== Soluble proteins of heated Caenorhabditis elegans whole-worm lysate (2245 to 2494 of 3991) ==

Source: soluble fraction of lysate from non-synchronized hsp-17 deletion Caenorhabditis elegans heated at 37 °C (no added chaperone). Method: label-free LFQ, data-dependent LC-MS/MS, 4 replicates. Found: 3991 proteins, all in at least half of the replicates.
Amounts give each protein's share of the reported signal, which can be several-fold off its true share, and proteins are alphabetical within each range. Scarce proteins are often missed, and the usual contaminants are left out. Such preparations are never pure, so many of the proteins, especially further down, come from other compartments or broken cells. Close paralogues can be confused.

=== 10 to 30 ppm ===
gene	protein
3E324	WD repeat-containing protein 55
aakg-1	AMP-Activated protein Kinase Gamma subunit
acsd-1	2-amino-3-carboxymuconate-6-semialdehyde decarboxylase
afmd-2	Abhydrolase_3 domain-containing protein
ain-2	ALG-1 INteracting protein
anat-1	AANAT (Arylalkylamine N-AcetylTransferase) homolog
aps-1	AP complex subunit sigma
asd-2	RNA-binding protein asd-2
atg-7	Ubiquitin-like modifier-activating enzyme ATG7
B0001.4	Probable uridine-cytidine kinase
B0205.13	NADH dehydrogenase [ubiquinone] 1 alpha subcomplex subunit 1
B0272.4	Uncharacterized protein B0272.4
B0303.7	Uncharacterized protein
C01B10.8	Methyltranfer_dom domain-containing protein
C01G10.9	Methylthioribose-1-phosphate isomerase
C02B10.4	RRM domain-containing protein
C07G3.10	Fatty-acid and retinol-binding protein 1
C08B11.9	Uncharacterized protein C08B11.9
C08B6.4	Glyco_hydro_19_cat domain-containing protein
C14B9.10	Complex III subunit 9
C24B9.3	VWFA domain-containing protein
C26B9.3	Uncharacterized protein
C27A7.5	Asparaginase
C30H6.8	Thioredoxin domain-containing protein
C31H5.6	BAAT/acyl-CoA thioester hydrolase protein
C34B2.8	Complex I-B16.6
C35C5.8	Saposin B-type domain-containing protein
C39B5.5	Cystatin
C41G11.1	Metallophos domain-containing protein
C44H4.4	Chorein_N domain-containing protein
C46F11.4	RNA helicase
C48E7.1	Uncharacterized protein
C53H9.2	CP-type G domain-containing protein
C55A6.4	DeHydrogenases, Short chain
C55A6.6	DeHydrogenases, Short chain
cah-4	Alpha-carbonic anhydrase domain-containing protein
cal-5	CALmodulin related genes
cbp-1	Protein cbp-1
ccr-4	Poly(A)-specific ribonuclease
ced-5	CED-5
ced-6	Cell death protein 6
ceh-38	Homeobox protein ceh-38
CELE_D1086.6	DUF19 domain-containing protein
CELE_F10C1.9	LZ_Tnp_IS66 domain-containing protein
CELE_F13D11.3	Protein-tyrosine-phosphatase
CELE_F17C11.4	OB domain-containing protein
CELE_F18A1.7	CPG4 domain-containing protein
CELE_F22G12.4	ANK_REP_REGION domain-containing protein
CELE_F25G6.9	Signal recognition particle 14 kDa protein
CELE_F33H2.6	TPR_REGION domain-containing protein
CELE_F35G12.12	26S proteasome non-ATPase regulatory subunit 5
CELE_F42F12.4	1,2-dihydroxy-3-keto-5-methylthiopentene dioxygenase
CELE_F53H1.4	Integrator complex subunit 12
CELE_F55A11.6	GST C-terminal domain-containing protein
CELE_F55B11.4	UPAR/Ly6 domain-containing protein
CELE_F55C10.5	Protein phosphatase 1 regulatory subunit 14B
CELE_F57C2.4	Toxin
CELE_F59A6.12	C6 domain-containing protein
CELE_H11E01.3	Serine-rich adhesin for platelets
CELE_M01G5.3	Transmembrane protein 120 homolog
CELE_T01D3.6	IgGFc-binding protein-like
CELE_T07D3.9	HotDog ACOT-type domain-containing protein
CELE_T09B4.5	Uncharacterized protein
CELE_T12G3.4	Adipocyte plasma membrane-associated protein
CELE_T16G1.9	ANK_REP_REGION domain-containing protein
CELE_W04C9.2	MICOS complex subunit MIC13
CELE_W04E12.7	Nucleoside-diphosphate kinase
CELE_W08F4.3	Sigma 1-type opioid receptor
CELE_W09D10.4	Protein phosphatase
CELE_Y105E8A.1	Glutaredoxin domain-containing protein
CELE_Y11D7A.10	Transposase
CELE_Y39A3CL.4	TLDc domain-containing protein
CELE_Y47D9A.1	NTP_transferase domain-containing protein
CELE_Y48G10A.3	Protein NDRG3
CELE_Y51H1A.3	NADH dehydrogenase [ubiquinone] 1 beta subcomplex subunit 8, mitochondrial
CELE_Y53G8B.1	Maleylacetoacetate isomerase
CELE_Y59A8B.8	Gamma-soluble NSF attachment protein
CELE_Y62H9A.3	Candidate secreted effector protein
CELE_Y62H9A.4	DUF4362 domain-containing protein
CELE_Y62H9A.5	Conserved secreted protein
CELE_Y63D3A.7	Complex I-B8
CELE_Y66D12A.10	MIT_C domain-containing protein
CELE_Y71H2AM.1	Probable tRNA N6-adenosine threonylcarbamoyltransferase
CELE_Y71H2AM.4	NADH dehydrogenase [ubiquinone] 1 subunit C2
CELE_Y77E11A.7	SET domain-containing protein
CELE_ZK154.1	Apple domain-containing protein
CELE_ZK742.4	Oxidored_FMN domain-containing protein
CELE_ZK809.3	Complex I-B17
CELE_ZK858.6	Transmembrane 9 superfamily member
CELE_ZK858.7	tRNA (adenine(58)-N(1))-methyltransferase non-catalytic subunit TRM6
CELE_ZK970.7	DUF148 domain-containing protein
cha-1	Choline O-acetyltransferase
chd-3	Chromodomain-helicase-DNA-binding protein 3 homolog
chil-24	Glyco_18 domain-containing protein
cisd-3.2	CDGSH Iron Sulfur Domain protein homolog
clec-223	C-type LECtin
clec-41	C-type LECtin
clec-48	C-type LECtin
clec-84	C-type lectin domain-containing protein
clpp-1	ATP-dependent Clp protease proteolytic subunit 1, mitochondrial
cmtr-1	Cap-specific mRNA (nucleoside-2'-O-)-methyltransferase 1
coa-7	Cytochrome c oxidase assembly factor 7 homolog
coh-1	Rad21_Rec8 domain-containing protein
coq-8	Atypical kinase coq-8, mitochondrial
cpin-1	Amidohydro-rel domain-containing protein
crn-1	Flap endonuclease 1
csnk-1	Casein kinase I gamma
D2023.4	Thialysine N-epsilon-acetyltransferase
daf-31	N-alpha-acetyltransferase daf-31
del-6	DEgenerin Like
dnj-30	J domain-containing protein
dpff-1	Zinc finger protein dpff-1
dsbn-1	Dysbindin protein homolog
ego-2	BRO1 domain-containing protein
elpc-2	ELongator complex Protein Component
ero-1	Endoplasmic reticulum oxidoreductin-1
exos-1	Exosome complex component CSL4 homolog
exos-4.1	Putative exosome complex component RRP41
exos-4.2	RNase_PH domain-containing protein
F09G8.7	Uncharacterized protein F09G8.7
F23B12.7	Uncharacterized protein F23B12.7
F44E2.8	Uncharacterized protein F44E2.8
fbxa-65	F-box domain-containing protein
fbxa-72	FTH domain-containing protein
fmo-2	Dimethylaniline monooxygenase
frh-1	Frataxin, mitochondrial
fubl-3	K Homology domain-containing protein
gad-3	Probable aldehyde oxidase gad-3
gln-5	Glutamine synthetase
gop-2	GPN-loop GTPase 1
grd-13	GRounDhog (Hedgehog-like family)
grl-21	Ground-like domain-containing protein
grld-1	Glutamate Receptor Level Decreased
gsnl-1	Gelsolin-like protein 1
har-1	Hemiasterlin resistant protein 1
hcp-2	HoloCentric chromosome binding Protein
hda-10	Hist_deacetyl domain-containing protein
herc-1	HECT domain-containing protein
hil-1	Histone H1.X
his-40	Histone H3
hpo-11	Protein kinase domain-containing protein
hum-5	Heavy chain, Unconventional Myosin
ifa-3	Intermediate filament protein ifa-3
ifc-2	Intermediate filament protein ifc-2
imb-2	Importin N-terminal domain-containing protein
itx-1	InTestinal NeureXin-like
lig-1	DNA ligase 1
lpr-2	LiPocalin-Related protein
mca-2	Calcium-transporting ATPase
mcm-7	DNA replication licensing factor MCM7
mlcd-1	MaLonyl CoA Decarboxylase
mppa-1	Mitochondrial-processing peptidase subunit alpha
mppb-1	Mitochondrial-processing peptidase subunit beta
mrp-1	ABC-type glutathione-S-conjugate transporter
mrps-15	Small ribosomal subunit protein uS15m
mrps-34	Mitochondrial Ribosomal Protein, Small
mutd-1	Biogenesis of lysosome-related organelles complex 1 subunit 5
ncam-1	NCAM (Neural cell adhesion molecule) homolog
ncbp-2	Nuclear cap-binding protein subunit 2
ndx-1	Putative nudix hydrolase 1
nex-3	Annexin
nnt-1	Proton-translocating NAD(P)(+) transhydrogenase
npp-1	Nup54 domain-containing protein
npp-14	Nuclear pore complex protein 14
npp-23	Nuclear Pore complex Protein
ntl-3	NOT2_3_5 domain-containing protein
ntl-9	CCR4-NOT transcription complex subunit 9
nuaf-3	NADH dehydrogenase [ubiquinone] 1 alpha subcomplex assembly factor 3
nuc-1	Deoxyribonuclease-2
nurf-1	Nucleosome-remodeling factor subunit NURF301-like
odr-8	Ufm1-specific protease
pak-1	Serine/threonine-protein kinase pak-1
pcm-1	Protein-L-isoaspartate O-methyltransferase
pmp-2	Peroxisomal Membrane Protein related
ppfr-4	Serine/threonine-protein phosphatase 4 regulatory subunit ppfr-4
pph-6	Serine/threonine-protein phosphatase 6 catalytic subunit
pqn-24	Prion-like-(Q/N-rich)-domain-bearing protein
pqn-41	Polyglutamine-repeat protein pqn-41
prmt-9	PRotein arginine MethylTransferase
prp-3	Yeast PRP (Splicing factor) related
prp-31	Pre-mRNA-processing factor 31
prp-6	PRP6 homolog
pud-3	5C820
pxn-2	Peroxidasin homolog pxn-2
pycr-4	Putative pyrroline-5-carboxylate reductase 4
qns-1	Glutamine-dependent NAD(+) synthetase
rab-6.1	Ras-related protein rab-6.1
rabn-5	FYVE-type domain-containing protein
rap-1	Ras-related protein Rap-1
rbx-1	RING-box protein 1
rcan-1	Calcipressin-like protein
rde-4	RNA interference promoting factor
rfl-1	NEDD8-activating enzyme E1 catalytic subunit
rilp-1	RILP (Rab7-Interacting Lysosomal Protein) homolog
rme-6	Receptor-mediated endocytosis protein 6
rpac-19	Probable DNA-directed RNA polymerases I and III subunit RPAC2
rpb-10	DNA-directed RNA polymerases I, II, and III subunit RPABC5
rpb-12	RNA Polymerase II (B) subunit
rpb-7	DNA-directed RNA polymerase II subunit RPB7
rpb-9	DNA-directed RNA polymerase II subunit rpb-9
rsp-1	Probable splicing factor, arginine/serine-rich 1
rsp-4	Probable splicing factor, arginine/serine-rich 4
saeg-2	Suppressor of activated egl-4 protein 2
sars-2	Seryl-tRNA synthetase
sel-2	Putative neurobeachin homolog
set-30	MYND-type domain-containing protein
sfa-1	CCHC-type domain-containing protein
sir-2.1	NAD-dependent protein deacetylase sir-2.1
slc-25a21	SLC (SoLute Carrier) homolog
snet-1	Protein snet-1
snu-23	Putative zinc finger matrin-type protein snu-23
spcs-2	Signal peptidase complex subunit 2
spg-7	AFG3-like protein spg-7
spon-1	F-spondin
sql-1	Suppressor of gpa-3QL dye-filling defect
ssq-1	Sperm-Specific family, class Q
ssq-3	Sperm-Specific family, class Q
strl-1	Steroidogenic acute regulatory-like protein 1
swsn-3	HMG box domain-containing protein
syf-1	SYF pre-mRNA splicing factor homolog
taap-1	TAil-Anchored Protein
taco-1	Translational Activator of Cytochrome c Oxidase
tap-1	TGF-beta-activated kinase 1 and MAP3K7-binding protein 1
tbb-6	Tubulin beta chain
tni-1	Troponin I 1
tom-1	LLGL domain-containing protein
tomm-22	Mitochondrial import receptor subunit TOM22 homolog
trpp-3	Trafficking protein particle complex subunit 3 homolog
ttc-4	TeTratriCopeptide repeat domain protein related
ttr-25	TransThyretin-Related family domain
ttr-59	TransThyretin-Related family domain
txbp-3	Tax1-binding protein 3 homolog
ubc-14	UBIQUITIN_CONJUGAT_2 domain-containing protein
ubl-5	Ubiquitin-like protein 5
ufc-1	Ubiquitin-fold modifier-conjugating enzyme 1
ugt-62	UDP-glucuronosyltransferase
unc-115	Actin-binding lim zn-finger protein limatin involved in axon guidance
unc-26	Synaptojanin
unc-85	Probable histone chaperone asf-1
usp-48	Ubiquitin carboxyl-terminal hydrolase usp-48
vps-2	Related to yeast Vacuolar Protein Sorting factor
vps-22	Vacuolar-sorting protein SNF8
vps-26	Vacuolar protein sorting-associated protein 26
wdr-12	Ribosome biogenesis protein WDR12 homolog
Y18D10A.9	Probable cytosolic iron-sulfur protein assembly protein CIAO1 homolog
Y48A6B.3	Putative H/ACA ribonucleoprotein complex subunit 2-like protein
ykt-6	YKT6 (Yeast v-SNARE) homolog
ZK1127.4	Protein BCCIP homolog
ZK632.12	Uncharacterized protein ZK632.12
ZK686.3	Probable dolichyl-diphosphooligosaccharide--protein glycosyltransferase subunit 3